Protein composition of domestic pig kidney (control animals) (rows 1–416 of 3334)

Whole kidney tissue was taken from young male domestic pigs that served as controls in a cardiac arrest and resuscitation study. These animals had no cardiac arrest and were kept under observation for the same period before euthanasia. Proteins were measured by label-free mass spectrometry, which gives an approximate ranking of abundance.

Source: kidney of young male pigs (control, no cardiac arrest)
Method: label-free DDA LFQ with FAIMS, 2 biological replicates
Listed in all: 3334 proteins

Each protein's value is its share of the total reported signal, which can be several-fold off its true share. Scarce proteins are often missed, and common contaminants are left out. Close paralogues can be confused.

1. CAT Catalase | 1.8%
2. ASS1 Argininosuccinate synthase | 1.7%
3. LRP2 Low-density lipoprotein receptor-related protein 2 | 1.1%
4. GATM Glycine amidinotransferase, mitochondrial | 1.1%
5. ATP5F1A ATP synthase F(1) complex subunit alpha, mitochondrial | 1.1%
6. ATP5F1B ATP synthase subunit beta | 1.1%
7. ALDOB Fructose-bisphosphate aldolase | 1.1%
8. BHMT Betaine--homocysteine S-methyltransferase | 0.93%
9. ALDH1A1 Aldehyde dehydrogenase 1 family member A1 | 0.89%
10. PC Pyruvate carboxylase | 0.86%
11. GAPDH Glyceraldehyde-3-phosphate dehydrogenase | 0.85%
12. HSPD1 60 kDa chaperonin | 0.84%
13. ALDH6A1 Aldehyde dehydrogenase 6 family member A1 | 0.78%
14. ACSM2B Uncharacterized protein | 0.75%
15. SLC25A6 ADP/ATP translocase 3 | 0.7%
16. H1-3 Histone H2B | 0.7%
17. EEF1A1 Elongation factor 1-alpha | 0.7%
18. PGK1 Phosphoglycerate kinase 1 | 0.63%
19. ALDH9A1 4-trimethylaminobutyraldehyde dehydrogenase | 0.61%
20. HADH Hydroxyacyl-coenzyme A dehydrogenase, mitochondrial | 0.6%
21. MME Atriopeptidase | 0.59%
22. ACO2 Aconitate hydratase, mitochondrial | 0.58%
23. ACY1 Aminoacylase-1 | 0.56%
24. FBP1 Fructose-1,6-bisphosphatase 1 | 0.54%
25. SPTAN1 Spectrin alpha, non-erythrocytic 1 | 0.54%
26. P62802 Histone H4 | 0.54%
27. CLTC Clathrin heavy chain | 0.54%
28. PCK2 Phosphoenolpyruvate carboxykinase (GTP) | 0.53%
29. TKT Transketolase | 0.52%
30. ANPEP Aminopeptidase N | 0.5%
31. CUBN Cubilin | 0.48%
32. ACTN4 Actinin alpha 4 | 0.47%
33. SPTBN1 Spectrin beta chain | 0.47%
34. ACTB Actin, cytoplasmic 1 | 0.47%
35. CES1 Carboxylic ester hydrolase | 0.46%
36. DDC Aromatic-L-amino-acid decarboxylase | 0.46%
37. ATP1A1 Sodium/potassium-transporting ATPase subunit alpha-1 | 0.45%
38. H3-3A Histone H3.3 | 0.45%
39. ECHS1 Enoyl-CoA hydratase, mitochondrial | 0.44%
40. GLUD1 Glutamate dehydrogenase 1, mitochondrial | 0.43%
41. HSD17B4 Hydroxysteroid 17-beta dehydrogenase 4 | 0.42%
42. IDH2 Isocitrate dehydrogenase [NADP], mitochondrial | 0.42%
43. H2AX Histone H2A | 0.42%
44. HSP90AA1 Heat shock protein HSP 90-alpha | 0.42%
45. HADHA Trifunctional enzyme subunit alpha, mitochondrial | 0.41%
46. TUBA1B Tubulin alpha-1B chain | 0.38%
47. AKR1A1 Aldo-keto reductase family 1 member A1 | 0.37%
48. GOT2 Aspartate aminotransferase, mitochondrial | 0.36%
49. EHHADH Enoyl-CoA hydratase | 0.36%
50. ALDH1L1 10-formyltetrahydrofolate dehydrogenase | 0.35%
51. CRYL1 Lambda-crystallin homolog | 0.34%
52. RDX Radixin | 0.34%
53. ENO1 2-phospho-D-glycerate hydro-lyase | 0.33%
54. HSPA8 Uncharacterized protein | 0.33%
55. CRYZ Quinone oxidoreductase | 0.32%
56. DPP4 Dipeptidyl peptidase 4 | 0.32%
57. GPI Glucose-6-phosphate isomerase | 0.31%
58. AKR7A2 Aldo_ket_red domain-containing protein | 0.31%
59. CRK 14_3_3 domain-containing protein | 0.31%
60. SORD L-iditol 2-dehydrogenase | 0.3%
61. ALDH4A1 Multifunctional fusion protein | 0.29%
62. HSP90B1 Endoplasmin | 0.29%
63. ACADM Medium-chain specific acyl-CoA dehydrogenase, mitochondrial | 0.28%
64. SDHA Succinate dehydrogenase [ubiquinone] flavoprotein subunit, mitochondrial | 0.28%
65. LMNA Prelamin-A/C | 0.28%
66. VIM Vimentin | 0.28%
67. KRT8 Keratin 8 | 0.28%
68. GPX3 Glutathione peroxidase | 0.27%
69. MTARC2 Mitochondrial amidoxime reducing component 2 | 0.27%
70. TUBB4B Tubulin beta chain | 0.26%
71. MDH2 Malate dehydrogenase, mitochondrial | 0.26%
72. HSPA9 75 kDa glucose-regulated protein | 0.25%
73. COL6A3 Collagen type VI alpha 3 chain | 0.25%
74. LOC100512795 alcohol dehydrogenase | 0.25%
75. VCL Vinculin | 0.24%
76. FLNB Filamin B | 0.24%
77. LOC100518644 Glycine N-acyltransferase-like protein | 0.24%
78. ALDH2 Aldehyde dehydrogenase, mitochondrial | 0.24%
79. UPB1 Beta-ureidopropionase | 0.23%
80. LDHB L-lactate dehydrogenase B chain | 0.23%
81. IDH1 Isocitrate dehydrogenase | 0.23%
82. AGXT2 Alanine--glyoxylate aminotransferase 2 | 0.23%
83. ACSS3 Propionate--CoA ligase | 0.23%
84. ACO1 Citrate hydro-lyase | 0.22%
85. PARK7 Maillard deglycase | 0.22%
86. PRDX2 Peroxiredoxin-2 | 0.22%
87. LTA4H Leukotriene A(4) hydrolase | 0.22%
88. ATP6V1A V-type proton ATPase catalytic subunit A | 0.22%
89. VDAC2 Non-selective voltage-gated ion channel VDAC2 | 0.22%
90. ASL Argininosuccinate lyase | 0.22%
91. PDIA3 Protein disulfide-isomerase | 0.22%
92. VIL1 Villin-1 | 0.22%
93. HSPG2 Heparan sulfate proteoglycan 2 | 0.22%
94. PDZK1 PDZ domain containing 1 | 0.22%
95. ABAT 4-aminobutyrate aminotransferase, mitochondrial | 0.22%
96. DAO D-amino-acid oxidase | 0.21%
97. AHCY Adenosylhomocysteinase | 0.21%
98. GDI2 Rab GDP dissociation inhibitor | 0.21%
99. HADHB Uncharacterized protein | 0.21%
100. LAP3 Cytosol aminopeptidase | 0.21%
101. CALR Calreticulin | 0.21%
102. FH Fumarate hydratase, mitochondrial | 0.21%
103. TLN1 Talin 1 | 0.21%
104. MAOB Amine oxidase [flavin-containing] B | 0.21%
105. GPD1 Glycerol-3-phosphate dehydrogenase | 0.21%
106. PKM Multifunctional fusion protein | 0.21%
107. ENPEP Glutamyl aminopeptidase | 0.21%
108. HAO2 Hydroxyacid oxidase 2 | 0.21%
109. CNDP2 Carnosine dipeptidase 2 | 0.2%
110. SUCLG2 Succinate--CoA ligase [GDP-forming] subunit beta, mitochondrial | 0.2%
111. HNRNPA2B1 Heterogeneous nuclear ribonucleoproteins A2/B1 | 0.2%
112. SARDH Sarcosine dehydrogenase | 0.2%
113. EEF2 Eukaryotic translation elongation factor 2 | 0.2%
114. PEBP1 Uncharacterized protein | 0.19%
115. ETFB Electron transfer flavoprotein subunit beta | 0.19%
116. NNT Proton-translocating NAD(P)(+) transhydrogenase | 0.19%
117. AIFM1 Apoptosis inducing factor mitochondria associated 1 | 0.19%
118. GOT1 Aspartate aminotransferase, cytoplasmic | 0.19%
119. EZR Ezrin | 0.19%
120. EPHX2 Bifunctional epoxide hydrolase 2 | 0.19%
121. ATP5F1C ATP synthase subunit gamma | 0.19%
122. H1-4 H1.4 linker histone, cluster member | 0.19%
123. LOC110256483 Carbonyl reductase (NADPH) | 0.19%
124. UQCRC1 Ubiquinol-cytochrome c reductase core protein 1 | 0.18%
125. BDH2 3-hydroxybutyrate dehydrogenase 2 | 0.18%
126. MDH1 Malate dehydrogenase, cytoplasmic | 0.18%
127. TPM1 Tropomyosin alpha-1 chain | 0.18%
128. HSPA5 78 kDa glucose-regulated protein | 0.18%
129. FAH Fumarylacetoacetase | 0.18%
130. MTHFD1 C-1-tetrahydrofolate synthase, cytoplasmic | 0.18%
131. GALM Galactose mutarotase | 0.18%
132. UQCRC2 Ubiquinol-cytochrome c reductase core protein 2 | 0.18%
133. SOD1 Superoxide dismutase [Cu-Zn] | 0.17%
134. PGAM1 Phosphoglycerate mutase | 0.17%
135. ADH5 S-(hydroxymethyl)glutathione dehydrogenase | 0.17%
136. SLC4A4 Anion exchange protein | 0.17%
137. DMGDH Dimethylglycine dehydrogenase | 0.17%
138. NIT2 Omega-amidase NIT2 | 0.17%
139. ALB Albumin | 0.17%
140. MT-CO2 Cytochrome c oxidase subunit 2 | 0.17%
141. GBA3 Glucosylceramidase beta 3 (gene/pseudogene) | 0.17%
142. DPEP1 Dipeptidase | 0.16%
143. PHB2 Prohibitin | 0.16%
144. TPI1 Triosephosphate isomerase | 0.16%
145. HSD17B10 Hydroxysteroid 17-beta dehydrogenase 10 | 0.16%
146. DPYS Dihydropyrimidinase | 0.16%
147. ACADL Long-chain specific acyl-CoA dehydrogenase, mitochondrial | 0.16%
148. CYP4A24/CYP4A25 Cytochrome P450 4A24 | 0.15%
149. CNDP1 Carnosine dipeptidase 1 | 0.15%
150. ACAA1 3-ketoacyl-CoA thiolase, peroxisomal isoform X1 | 0.15%
151. CLIC4 Chloride intracellular channel protein | 0.15%
152. FLNA Filamin A | 0.15%
153. GSTO1 Glutathione S-transferase omega-1 | 0.15%
154. ATP5PO ATP synthase peripheral stalk subunit OSCP, mitochondrial | 0.15%
155. SLC3A2 Solute carrier family 3 member 2 | 0.15%
156. PRDX6 Peroxiredoxin-6 | 0.15%
157. IMMT MICOS complex subunit MIC60 | 0.14%
158. TPM3 Tropomyosin alpha-3 chain | 0.14%
159. CTH Cystathionine gamma-lyase | 0.14%
160. TUFM Elongation factor Tu | 0.14%
161. ACE Angiotensin-converting enzyme | 0.14%
162. XPNPEP2 Xaa-Pro aminopeptidase 2 | 0.14%
163. DLD Dihydrolipoyl dehydrogenase, mitochondrial | 0.14%
164. DYNC1H1 Uncharacterized protein | 0.14%
165. PTER Parathion hydrolase-related protein | 0.14%
166. TINAG Tubulointerstitial nephritis antigen | 0.14%
167. P4HB Protein disulfide-isomerase | 0.13%
168. ACADSB Acyl-CoA dehydrogenase short/branched chain | 0.13%
169. PNP Purine nucleoside phosphorylase | 0.13%
170. TST Sulfurtransferase | 0.13%
171. NPM1 Nucleophosmin | 0.13%
172. TKFC Triokinase/FMN cyclase | 0.13%
173. SLC25A13 Solute carrier family 25 member 13 | 0.13%
174. ACOT4 Uncharacterized protein | 0.13%
175. HOGA1 4-hydroxy-2-oxoglutarate aldolase, mitochondrial | 0.13%
176. ANK3 Uncharacterized protein | 0.13%
177. EEF1D Nicotinate phosphoribosyltransferase | 0.12%
178. CA2 Carbonic anhydrase | 0.12%
179. FABP3 Fatty acid-binding protein, heart | 0.12%
180. APOB Vitellogenin domain-containing protein | 0.12%
181. NDUFS1 NADH-ubiquinone oxidoreductase 75 kDa subunit, mitochondrial | 0.12%
182. SELENBP1 Selenium binding protein 1 | 0.12%
183. SLC9A3R1 Na(+)/H(+) exchange regulatory cofactor NHE-RF | 0.12%
184. MAOA Amine oxidase [flavin-containing] A | 0.12%
185. EPHX1 Epoxide hydrolase 1 | 0.12%
186. GK Glycerol kinase | 0.12%
187. HNRNPM Heterogeneous nuclear ribonucleoprotein M | 0.12%
188. PDHA1 Pyruvate dehydrogenase E1 component subunit alpha, somatic form, mitochondrial | 0.12%
189. ACSM4 Acyl-coenzyme A synthetase ACSM4, mitochondrial | 0.12%
190. PHGDH D-3-phosphoglycerate dehydrogenase | 0.12%
191. HBB Hemoglobin subunit beta | 0.11%
192. HSPA1B/HSPA1A Heat shock 70 kDa protein 1B | 0.11%
193. MYH10 Myosin motor domain-containing protein | 0.11%
194. VDAC1 Non-selective voltage-gated ion channel VDAC1 | 0.11%
195. HSP90AB1 HATPase_c domain-containing protein | 0.11%
196. SLC25A3 Phosphate carrier protein, mitochondrial | 0.11%
197. CAP1 Adenylyl cyclase-associated protein | 0.11%
198. ACOX1 Acyl-coenzyme A oxidase | 0.11%
199. P12069 Lysozyme C-3 | 0.11%
200. LOC100517803 Glycine N-acyltransferase-like protein | 0.11%
201. KYAT3 Cysteine-S-conjugate beta-lyase 2 | 0.11%
202. CSE1L Chromosome segregation 1-like protein | 0.11%
203. ETFA Electron transfer flavoprotein subunit alpha | 0.11%
204. CDH16 Cadherin 16 | 0.11%
205. ATP5PB ATP synthase subunit b | 0.11%
206. CYP2D25 Vitamin D(3) 25-hydroxylase | 0.1%
207. VCP Transitional endoplasmic reticulum ATPase | 0.1%
208. NCL Nucleolin | 0.1%
209. LOC100739741 Cytochrome P450 2C8 isoform a | 0.1%
210. ANXA2 Annexin A2 | 0.1%
211. OGDH Oxoglutarate dehydrogenase (succinyl-transferring) | 0.1%
212. PGM1 Phosphoglucomutase 1 | 0.1%
213. DECR1 2,4-dienoyl-CoA reductase 1 | 0.1%
214. MYH11 Myosin-11 | 0.1%
215. COL12A1 Collagen type XII alpha 1 chain | 0.1%
216. H2AC12 Histone H2A | 0.099%
217. RPS3 Small ribosomal subunit protein uS3 | 0.099%
218. ANXA5 Annexin | 0.098%
219. ALDH1B1 Aldehyde dehydrogenase 1 family member B1 | 0.098%
220. DAB2 DAB adaptor protein 2 | 0.097%
221. PCK1 Phosphoenolpyruvate carboxykinase, cytosolic [GTP] | 0.096%
222. FMO1 Flavin-containing monooxygenase 1 | 0.095%
223. ATP6V1B2 Vacuolar proton pump subunit B | 0.095%
224. CTNNA1 Catenin alpha 1 | 0.094%
225. EPB41L3 Erythrocyte membrane protein band 4.1 like 3 | 0.094%
226. ACADS Short-chain specific acyl-CoA dehydrogenase, mitochondrial | 0.094%
227. YWHAG 14_3_3 domain-containing protein | 0.094%
228. CS Citrate synthase, mitochondrial | 0.094%
229. PGM2 Phosphoglucomutase 2 | 0.092%
230. DLST Dihydrolipoyllysine-residue succinyltransferase component of 2-oxoglutarate dehydrogenase complex, mitochondrial | 0.092%
231. LOC100519130 M20_dimer domain-containing protein | 0.092%
232. CCT8 CCT-theta | 0.091%
233. PTGR2 15-oxoprostaglandin 13-reductase | 0.091%
234. ALDOA Fructose-bisphosphate aldolase | 0.089%
235. HNRNPA0 Uncharacterized protein | 0.088%
236. CCT6A Uncharacterized protein | 0.088%
237. PCCA Propionyl-CoA carboxylase alpha chain, mitochondrial | 0.088%
238. BPHL Biphenyl hydrolase like | 0.088%
239. LONP1 Lon protease homolog, mitochondrial | 0.088%
240. PCCB Propionyl-CoA carboxylase beta chain, mitochondrial | 0.087%
241. WDR1 WD repeat domain 1 | 0.087%
242. PLS1 Plastin 1 | 0.086%
243. GPT2 Alanine transaminase | 0.086%
244. PRDX3 Peroxiredoxin 3 | 0.085%
245. HEXA Beta-hexosaminidase | 0.085%
246. PDGFRB Platelet-derived growth factor receptor beta | 0.085%
247. RAB11A Ras-related protein Rab-11A | 0.084%
248. ACSL1 Arachidonate--CoA ligase | 0.084%
249. PRDX1 Peroxiredoxin-1 | 0.083%
250. PEPD Peptidase D | 0.083%
251. ATP1B1 Sodium/potassium-transporting ATPase subunit beta-1 | 0.083%
252. LOC100522130 FAA_hydrolase domain-containing protein | 0.083%
253. BLVRB Biliverdin reductase B | 0.083%
254. RAB1A Ras-related protein Rab-1A | 0.082%
255. DLAT Acetyltransferase component of pyruvate dehydrogenase complex | 0.081%
256. CCT2 CCT-beta | 0.081%
257. HSPE1 10 kDa chaperonin | 0.081%
258. NAGA Alpha-galactosidase | 0.081%
259. ALDH7A1 Aldehyde dehydrogenase (NAD(+)) | 0.081%
260. LMNB1 Lamin B1 | 0.08%
261. SFPQ Splicing factor proline and glutamine rich | 0.08%
262. SDHB Succinate dehydrogenase [ubiquinone] iron-sulfur subunit, mitochondrial | 0.08%
263. FTCD Formimidoyltransferase-cyclodeaminase | 0.079%
264. DHX9 DEAH box protein 9 | 0.079%
265. SHMT2 Serine hydroxymethyltransferase | 0.079%
266. COL6A1 Uncharacterized protein | 0.079%
267. RAN GTP-binding nuclear protein Ran | 0.078%
268. SLC25A10 Solute carrier family 25 member 10 | 0.077%
269. PECR Peroxisomal trans-2-enoyl-CoA reductase | 0.076%
270. CCT3 T-complex protein 1 subunit gamma | 0.076%
271. TPM4 Tropomyosin alpha-4 chain | 0.075%
272. CANX Calnexin | 0.075%
273. FYCO1 FYVE and coiled-coil domain autophagy adaptor 1 | 0.074%
274. MYO6 Unconventional myosin-6 | 0.074%
275. RPN1 Dolichyl-diphosphooligosaccharide--protein glycosyltransferase subunit 1 | 0.074%
276. SDSL L-serine ammonia-lyase | 0.074%
277. ECH1 Enoyl-CoA hydratase 1 | 0.074%
278. HAAO 3-hydroxyanthranilate 3,4-dioxygenase | 0.074%
279. SNX2 Sorting nexin-2 | 0.074%
280. GANAB Neutral alpha-glucosidase AB | 0.073%
281. NDRG1 N-myc downstream-regulated gene 1 protein | 0.073%
282. H1-0 Histone H1.0 | 0.073%
283. PDIA4 Protein disulfide-isomerase | 0.073%
284. EIF4A2 RNA helicase | 0.073%
285. PHYH Phytanoyl-CoA 2-hydroxylase | 0.073%
286. DDAH1 Dimethylargininase | 0.072%
287. COL6A2 Collagen type VI alpha 2 chain | 0.072%
288. GATD3A Glutamine amidotransferase class 1 domain containing 3 | 0.072%
289. AHNAK AHNAK nucleoprotein | 0.071%
290. UGT1A6 UDPGT domain-containing protein | 0.071%
291. ETFDH Electron transfer flavoprotein-ubiquinone oxidoreductase, mitochondrial | 0.071%
292. SLC25A11 Mitochondrial 2-oxoglutarate/malate carrier protein | 0.071%
293. ST13 STI1 domain-containing protein | 0.071%
294. NID1 Nidogen 1 | 0.071%
295. NME2 Nucleoside diphosphate kinase B | 0.071%
296. PODN Acetyl-CoA C-myristoyltransferase | 0.071%
297. HSDL2 Hydroxysteroid dehydrogenase like 2 | 0.07%
298. COX4I1 Cytochrome c oxidase subunit 4 isoform 1, mitochondrial | 0.07%
299. TALDO1 Transaldolase | 0.07%
300. GM2A GM2 ganglioside activator | 0.07%
301. AP2B1 AP complex subunit beta | 0.07%
302. HNRNPU Heterogeneous nuclear ribonucleoprotein U | 0.07%
303. AK3 GTP:AMP phosphotransferase AK3, mitochondrial | 0.07%
304. PLEC Plectin | 0.069%
305. CCT5 CCT-epsilon | 0.069%
306. IVD Butyryl-CoA dehydrogenase | 0.068%
307. QDPR Dihydropteridine reductase | 0.067%
308. PSAT1 Phosphoserine aminotransferase | 0.066%
309. GCDH Glutaryl-CoA dehydrogenase, mitochondrial | 0.066%
310. YWHAZ Tyrosine 3-monooxygenase/tryptophan 5-monooxygenase activation protein zeta | 0.066%
311. CAPZA2 F-actin-capping protein subunit alpha-2 | 0.066%
312. OXCT1 Succinyl-CoA:3-ketoacid coenzyme A transferase 1, mitochondrial | 0.065%
313. C3 Complement C3 | 0.065%
314. SCARB2 Scavenger receptor class B member 2 | 0.065%
315. ATP6V1E1 Uncharacterized protein | 0.065%
316. LRPPRC Leucine rich pentatricopeptide repeat containing | 0.065%
317. LOC110259328 Docosahexaenoic acid omega-hydroxylase CYP4F3-like | 0.065%
318. VPS35 Vacuolar protein sorting-associated protein 35 | 0.064%
319. ECHDC2 Enoyl-CoA hydratase domain containing 2 | 0.064%
320. DPYD Dihydropyrimidine dehydrogenase [NADP(+)] | 0.064%
321. LAMB1 Laminin subunit beta 1 | 0.064%
322. CA4 Carbonate dehydratase IV | 0.063%
323. ATP6V1C1 V-type proton ATPase subunit C | 0.063%
324. BCAT2 Branched-chain-amino-acid transaminase | 0.063%
325. PDHB Pyruvate dehydrogenase E1 component subunit beta | 0.063%
326. LOC100624891 UDPGT domain-containing protein | 0.063%
327. RAB5C RAB5C, member RAS oncogene family | 0.063%
328. CCT4 T-complex protein 1 subunit delta | 0.063%
329. IQGAP2 IQ motif containing GTPase activating protein 2 | 0.063%
330. TF Serotransferrin | 0.063%
331. ENOSF1 L-fuconate dehydratase | 0.063%
332. UBA1 Ubiquitin-activating enzyme E1 | 0.063%
333. CORO1B Coronin | 0.063%
334. HNRNPK Heterogeneous nuclear ribonucleoprotein K | 0.062%
335. STOM Stomatin | 0.062%
336. CRAT Carnitine O-acetyltransferase | 0.062%
337. PBLD Phenazine biosynthesis like protein domain containing | 0.062%
338. NPEPPS Aminopeptidase | 0.062%
339. STIP1 Hsc70/Hsp90-organizing protein | 0.062%
340. PDCD6IP BRO1 domain-containing protein | 0.062%
341. FKBP11 Peptidylprolyl isomerase | 0.062%
342. LGMN Asparaginyl endopeptidase | 0.061%
343. PPIB Peptidyl-prolyl cis-trans isomerase | 0.061%
344. SMS Spermine synthase isoform X1 | 0.061%
345. PGD 6-phosphogluconate dehydrogenase, decarboxylating | 0.061%
346. GLS Glutaminase | 0.061%
347. NDUFA9 NADH:ubiquinone oxidoreductase subunit A9 | 0.061%
348. GSTZ1 Maleylacetoacetate isomerase | 0.061%
349. CTSD Cathepsin D | 0.06%
350. SNX5 PX domain-containing protein | 0.06%
351. IQGAP1 Uncharacterized protein | 0.06%
352. RPS18 Small ribosomal subunit protein uS13 | 0.06%
353. PHB Prohibitin | 0.059%
354. AOC1 Diamine oxidase [copper-containing] | 0.059%
355. AK1 Adenylate kinase isoenzyme 1 | 0.059%
356. GRHPR Glyoxylate and hydroxypyruvate reductase | 0.059%
357. DCXR Dicarbonyl and L-xylulose reductase | 0.059%
358. ASPA Aspartoacylase | 0.059%
359. ACADVL Acyl-CoA dehydrogenase very long chain | 0.058%
360. MACROH2A1 Core histone macro-H2A | 0.058%
361. MSN Moesin | 0.057%
362. CFL1 Cofilin-1 | 0.056%
363. ATP6V1D V-type proton ATPase subunit D | 0.056%
364. TXNDC17 Thioredoxin domain-containing protein 17 | 0.056%
365. HSPA12A Heat shock 70 kDa protein 12A isoform 2 | 0.055%
366. CTNNB1 Catenin beta 1 | 0.055%
367. MAN2B1 Alpha-mannosidase | 0.055%
368. CYP2A19 Cytochrome P450 | 0.055%
369. SERPINB1 Leukocyte elastase inhibitor | 0.055%
370. CAPZB F-actin-capping protein subunit beta | 0.055%
371. GBE1 1,4-alpha-glucan branching enzyme | 0.055%
372. ACTR3 Actin-like protein 3 | 0.055%
373. RIDA 2-iminobutanoate/2-iminopropanoate deaminase | 0.055%
374. FN1 Fibronectin | 0.055%
375. PRODH2 Proline dehydrogenase | 0.054%
376. LAMC1 Laminin subunit gamma 1 | 0.054%
377. DDX1 ATP-dependent RNA helicase DDX1 | 0.053%
378. LAD1 Ladinin 1 | 0.053%
379. COMT Catechol O-methyltransferase | 0.053%
380. AK2 Adenylate kinase 2, mitochondrial | 0.053%
381. ANXA11 Annexin | 0.053%
382. HEXB Beta-hexosaminidase subunit beta | 0.052%
383. NID2 Nidogen 2 | 0.052%
384. SLC25A1 Solute carrier family 25 member 1 | 0.052%
385. RPS4X 40S ribosomal protein S4 | 0.052%
386. SERPINH1 Collagen-binding protein | 0.052%
387. ACSS1 Acetyl-coenzyme A synthetase | 0.051%
388. ACAA2 3-ketoacyl-CoA thiolase, mitochondrial | 0.051%
389. RRBP1 Ribosome binding protein 1 | 0.051%
390. RAB7A RAB7A, member RAS oncogene family | 0.051%
391. ITGB1 Integrin beta-1 | 0.051%
392. UQCRFS1 Rieske domain-containing protein | 0.051%
393. AP2A2 AP-2 complex subunit alpha | 0.051%
394. ATP6V1H V-type proton ATPase subunit H | 0.05%
395. SLC25A15 Solute carrier family 25 member 15 | 0.05%
396. AGMAT Agmatinase | 0.05%
397. ACTN1 Uncharacterized protein | 0.05%
398. NIT1 Nitrilase 1 | 0.05%
399. PPIA Peptidyl-prolyl cis-trans isomerase A | 0.05%
400. PTBP1 Polypyrimidine tract-binding protein 1 | 0.05%
401. FERMT2 Fermitin family member 2 | 0.05%
402. CKB Creatine kinase B-type | 0.049%
403. CYB5A Cytochrome b5 | 0.049%
404. ECI2 Enoyl-CoA delta isomerase 2 | 0.049%
405. BBOX1 Gamma-butyrobetaine hydroxylase | 0.049%
406. NPL N-acetylneuraminate lyase | 0.049%
407. HDAC6 Histone deacetylase 6 | 0.048%
408. AGXT Serine--pyruvate aminotransferase | 0.048%
409. TXN Thioredoxin | 0.048%
410. SUCLA2 Succinate--CoA ligase [ADP-forming] subunit beta, mitochondrial | 0.048%
411. RPS16 Small ribosomal subunit protein uS9 | 0.048%
412. RENBP N-acylglucosamine 2-epimerase | 0.048%
413. YWHAB Tyrosine 3-monooxygenase/tryptophan 5-monooxygenase activation protein beta | 0.048%
414. MTCH2 Uncharacterized protein | 0.048%
415. MYH9 Myosin heavy chain 9 | 0.047%
416. RPS3A 40S ribosomal protein S3a | 0.047%

The most abundant proteins are typical of proximal tubule: the endocytic receptors megalin (LRP2) and cubilin, brush-border peptidases (MME, ANPEP), and gluconeogenic enzymes such as PCK2, FBP1 and pyruvate carboxylase. Enzymes of creatine synthesis (GATM) and arginine synthesis (ASS1) also rank near the top, consistent with the kidney's role in these pathways. The samples are the left and right kidneys of two animals, so individual variation is only partly represented.